**Hippocalcin-like protein 1 (Hpcal1) in Mus musculus [P62748] (entries 1 to 182 of 364)**

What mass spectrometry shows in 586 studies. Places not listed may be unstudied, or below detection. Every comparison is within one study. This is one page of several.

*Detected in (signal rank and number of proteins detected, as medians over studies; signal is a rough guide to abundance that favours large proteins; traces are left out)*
liver-recruited macrophages [#140 of 4600 (1 study)]
pancreatic cancer organoids [#170 of 5100 (1 study)]
liver sinusoidal endothelial cells [#200 of 6500 (1 study)]
hippocampal neurons [#310 of 8000 (1 study)]
cultured hippocampal neurons [#240 of 4400 (1 study)]
cerebellum [#250 of 3500 (12 studies, middle half 240 to 420)]
Hoxb8-derived macrophages [#320 of 5100 (2 studies, 210 to 420)]
pancreatic cancer cells [#400 of 7100 (1 study)]
thalamus [#490 of 8800 (1 study)]
bone marrow inflammatory monocytes [#510 of 6700 (1 study)]
peritoneal macrophages [#580 of 6800 (1 study)]
kidney glomerulus [#700 of 8800 (1 study)]
hypothalamus [#460 of 3600 (8 studies, middle half 360 to 570)]
Purkinje cells [#400 of 2600 (1 study)]
splenic red pulp macrophages [#620 of 6400 (1 study)]
spleen T cells [#450 of 3300 (1 study)]
macrophages [#580 of 5500 (2 studies, 450 to 710)]
brainstem [#560 of 5000 (2 studies, 540 to 590)]
lung neutrophils [#520 of 4000 (2 studies, 340 to 700)]
thymus [#730 of 7800 (3 studies, 560 to 860)]
hepatoma cells [#810 of 8600 (1 study)]
gonadal white adipocytes [#780 of 7600 (1 study)]
oocytes and preimplantation embryos [#460 of 2600 (1 study)]
brain [#670 of 5000 (38 studies, middle half 520 to 1100)]
fibroblasts [#840 of 7900 (1 study)]
γδT17 cells [#750 of 6100 (1 study)]
femur [#770 of 6200 (1 study)]
C2C12 cells [#760 of 6100 (2 studies, 730 to 800)]
C2C12 myotubes [#610 of 3800 (3 studies, 420 to 1400)]
forearm bone [#800 of 6400 (1 study)]
lung endothelial cells [#300 of 900 (1 study)]
forebrain [#890 of 7600 (1 study)]
pelvis [#810 of 6100 (1 study)]
bone marrow neutrophils [#640 of 3700 (2 studies, 590 to 680)]
dorsal root ganglion [#940 of 7900 (3 studies, 490 to 1000)]
MutuDC cells [#850 of 6400 (1 study)]
glomerular endothelial cells [#680 of 4000 (1 study)]
spinal cord [#620 of 3300 (5 studies, 360 to 1900)]
2-cell embryo [#470 of 1800 (2 studies, 440 to 500)]
KP-1 cells [#670 of 3600 (1 study)]
epididymal white adipose tissue [#880 of 6200 (3 studies, 700 to 1300)]
striatum [#910 of 6500 (5 studies, 790 to 3400)]
bone marrow-derived macrophages [#810 of 5100 (11 studies, middle half 630 to 1300)]
1-cell embryo [#510 of 2000 (2 studies, 460 to 560)]
submandibular gland [#720 of 3900 (1 study)]
sciatic nerve [#870 of 5500 (6 studies, 780 to 1200)]
cortical neurons [#890 of 5800 (6 studies, 340 to 3500)]
lung adenocarcinoma cells [#880 of 5500 (1 study)]
heart endothelial cells [#340 of 820 (1 study)]
glomeruli [#1200 of 9700 (1 study)]
oocytes [#650 of 2800 (6 studies, 150 to 4000)]
4-cell embryo [#560 of 2000 (3 studies, 480 to 2900)]
8-cell embryo [#610 of 2400 (3 studies, 570 to 3100)]
lung [#880 of 5000 (21 studies, middle half 610 to 1100)]
metaphase II oocytes [#510 of 1600 (1 study)]
colon epithelium (Mus musculus with Citrobacter rodentium) [#1000 of 6300 (1 study)]
skeletal muscle endothelial cells [#360 of 810 (1 study)]
morula [#780 of 3300 (3 studies, 630 to 3100)]
KPK cells [#830 of 3700 (1 study)]
CD4+ T cells [#1100 of 5900 (6 studies, 640 to 1600)]
natural killer cells [#940 of 4600 (2 studies, 830 to 1100)]
AML cells [#1000 of 5600 (1 study)]
distal colon [#1100 of 6000 (1 study)]
prostate [#780 of 3100 (2 studies, 650 to 920)]
cortex [#920 of 4200 (3 studies, 450 to 1300)]
lung tumor [#1000 of 5000 (2 studies, 620 to 1400)]
large intestine [#1200 of 7300 (1 study)]
MH22a cells [#1200 of 6300 (1 study)]
cerebral microvessels [#710 of 2300 (1 study)]
bone marrow [#1200 of 6200 (3 studies, 1000 to 3200)]
spleen [#1200 of 6600 (11 studies, middle half 1100 to 2300)]
renal proximal tubule cells [#670 of 2000 (1 study)]
dentate gyrus granule cell layer [#920 of 3700 (1 study)]
proximal colon [#1200 of 5900 (1 study)]
pancreatic islets [#1100 of 5700 (6 studies, 1000 to 2700)]
medial forebrain bundle [#590 of 1500 (1 study)]
granulosa cells [#870 of 3200 (1 study)]
corpus callosum [#1100 of 5100 (2 studies, 960 to 1300)]
pericytes [#1100 of 5000 (1 study)]
brain endothelial cells [#1000 of 4300 (5 studies, 290 to 1600)]
intestine [#1400 of 7600 (3 studies, 850 to 1800)]
calvaria [#1100 of 4600 (1 study)]
primary myoblasts [#1100 of 5000 (2 studies, 920 to 1400)]
astrocytes [#1300 of 6800 (2 studies, 1200 to 1500)]
cultured microglia [#1300 of 7000 (1 study)]
spinal cord stem cell cultures [#1400 of 7700 (1 study)]
bone marrow monocytes [#1000 of 4100 (1 study)]
pancreatic epithelial cells [#1200 of 5400 (1 study)]
mast cells [#1300 of 6600 (1 study)]
iKras PDAC cells [#1200 of 5100 (1 study)]
CD8+ T cells [#1400 of 6700 (10 studies, middle half 1200 to 2400)]
sublingual gland [#1000 of 3900 (1 study)]
T cells [#1100 of 4500 (2 studies, 640 to 1600)]
germinal vesicle oocytes [#660 of 1600 (1 study)]
olfactory bulb [#1200 of 4800 (2 studies, 1100 to 1200)]
ovary [#1500 of 6900 (2 studies, 1300 to 1600)]
full-grown oocytes [#990 of 3200 (2 studies, 400 to 1600)]
hippocampus [#1100 of 4200 (42 studies, middle half 810 to 1400)]
stomach [#1500 of 7700 (3 studies, 1500 to 2200)]
peripheral nerve [#960 of 2900 (1 study)]
pancreas [#1500 of 7000 (3 studies, 1100 to 1600)]
Paneth cells [#1200 of 4600 (1 study)]
AML12 cells [#1200 of 4100 (3 studies, 1100 to 1400)]
ventral mesencephalon [#700 of 1500 (1 study)]
Paneth cells (Mus musculus with Salmonella enterica) [#1300 of 4600 (1 study)]
diaphragm [#1400 of 6100 (1 study)]
naive CD4+ T cells [#1000 of 3100 (1 study)]
RAW264.7 cells [#1300 of 5100 (4 studies, 910 to 2700)]
bone marrow-derived dendritic cells [#1100 of 3200 (1 study)]
small cell lung cancer cells [#1400 of 5700 (1 study)]
Th2 cells [#1600 of 7100 (1 study)]
ventral tegmental area [#1100 of 3200 (1 study)]
colon [#1100 of 3700 (10 studies, middle half 1100 to 1800)]
neural retina [#1500 of 6200 (2 studies, 1400 to 1600)]
IMG microglial cells [#1700 of 7700 (2 studies, 1500 to 1900)]
aorta [#1300 of 4400 (3 studies, 670 to 1600)]
calvarial osteoblasts [#1300 of 4800 (1 study)]
cortico-hippocampal neurons [#1200 of 3800 (1 study)]
adipose tissue [#1600 of 6500 (1 study)]
immortalized macrophages [#1400 of 4900 (1 study)]
cerebral cortex [#1500 of 5400 (12 studies, middle half 1100 to 1700)]
ileum [#1600 of 6100 (1 study)]
glomerulus [#1300 of 4100 (4 studies, 780 to 1600)]
reprogrammed hepatocytes [#1200 of 3800 (1 study)]
retina [#1400 of 4500 (9 studies, middle half 1200 to 1600)]
T-cell blasts [#1300 of 4100 (1 study)]
subcutaneous white adipose tissue [#1600 of 6100 (3 studies, 1200 to 1800)]
NIH-3T3 cells [#1600 of 6200 (4 studies, 1200 to 3100)]
saliva [#1100 of 2700 (1 study)]
mixed forebrain culture [#1200 of 3300 (1 study)]
microglia [#1600 of 5600 (8 studies, middle half 1400 to 2300)]
nucleus accumbens [#830 of 1500 (3 studies, 620 to 980)]
cecum [#1400 of 4200 (1 study)]
hepatocytes [#1600 of 5300 (2 studies, 660 to 2500)]
jejunum [#1600 of 5400 (3 studies, 970 to 1900)]
mammary tumor cells [#1200 of 2800 (2 studies, 900 to 1400)]
CLU177 cells [#1400 of 4100 (1 study)]
immortalized bone marrow-derived macrophages [#1500 of 4800 (4 studies, 600 to 2500)]
BV-2 cells [#1700 of 6200 (3 studies, 880 to 2200)]
testis [#1900 of 7200 (5 studies, 1100 to 2900)]
hepatocellular carcinoma tumor [#740 of 1100 (1 study)]
kidney [#1600 of 5100 (23 studies, middle half 1400 to 1800)]
MIN6 cells [#1700 of 5600 (2 studies, 990 to 2400)]
tendon [#1200 of 3000 (2 studies, 1200 to 1300)]
MII oocytes [#1700 of 5200 (3 studies, 430 to 2900)]
blood basophils [#1400 of 3700 (1 study)]
caudate putamen [#880 of 1500 (1 study)]
cecal submucosal edema [#1100 of 2100 (1 study)]
spinal cord macrophages [#2100 of 8400 (1 study)]
skin [#1200 of 2700 (3 studies, 1100 to 2300)]
liver endothelial cells [#1500 of 4100 (1 study)]
prefrontal cortex [#1900 of 6200 (3 studies, 1600 to 2800)]
neural stem cells [#1900 of 6000 (2 studies, 1700 to 2000)]
embryonic fibroblasts [#1700 of 5000 (19 studies, middle half 1500 to 2100)]
lymph node T cells [#2000 of 7000 (1 study)]
sperm [#1600 of 4600 (2 studies, 1200 to 2000)]
colon epithelial cells [#1700 of 4700 (5 studies, 1400 to 1800)]
RAW264.7 cells (Mus musculus with Streptococcus suis) [#1300 of 2800 (1 study)]
muscle stem cells [#1900 of 5900 (2 studies, 1300 to 2600)]
gastric epithelial cells [#1700 of 4400 (1 study)]
Hepa 1-6 cells [#2000 of 6100 (2 studies, 1100 to 2900)]
gonadal adipose tissue [#2100 of 6400 (1 study)]
visceral adipose tissue [#2400 of 8700 (1 study)]
intestinal epithelial cells [#2300 of 7300 (1 study)]
LSK hematopoietic stem and progenitor cells [#1000 of 1500 (1 study)]
paw skin [#2200 of 6900 (2 studies, 2200 to 2300)]
aortic arch [#1100 of 1700 (1 study)]
podocytes [#2000 of 5500 (2 studies, 1700 to 2300)]
Th17 cells [#2100 of 6000 (1 study)]
LM3 cells [#2100 of 5800 (1 study)]
small intestine [#2200 of 6000 (2 studies, 2000 to 2300)]
primary neurons [#2000 of 5000 (2 studies, 600 to 3400)]
blastocyst [#1600 of 3100 (2 studies, 1200 to 1900)]
inhibitory forebrain neurons [#1700 of 3800 (1 study)]
hippocampal CA pyramidal cell layer [#1800 of 3800 (1 study)]
pancreatic ductal adenocarcinoma xenograft (Homo sapiens with Mus musculus) [#1500 of 2800 (1 study)]
cytotoxic T cells [#2400 of 6600 (5 studies, 1900 to 2500)]
spermatogonia [#2500 of 7300 (1 study)]
muscle-tendon junction [#1800 of 3400 (1 study)]
subcutaneous adipose tissue [#2900 of 8700 (1 study)]
blood progenitor cells [#2800 of 8300 (1 study)]
intestinal organoids [#2100 of 4400 (2 studies, 1800 to 2300)]